# yacG – DNA gyrase inhibitor YacG in Pseudomonas putida

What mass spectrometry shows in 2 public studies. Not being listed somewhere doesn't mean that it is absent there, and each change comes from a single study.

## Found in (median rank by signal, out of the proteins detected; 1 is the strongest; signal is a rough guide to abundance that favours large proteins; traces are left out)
  cultured cells — #1400 of 2100 (1 study)

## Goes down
  24 h vs 8 h in deepwell plates — Pseudomonas putida KT2440 engineered strain 2595 — quantified only in deepwell 8 h (n=3)
  48 h vs 8 h in deepwell plates — Pseudomonas putida KT2440 engineered strain 2595 — 3.5x (n=3)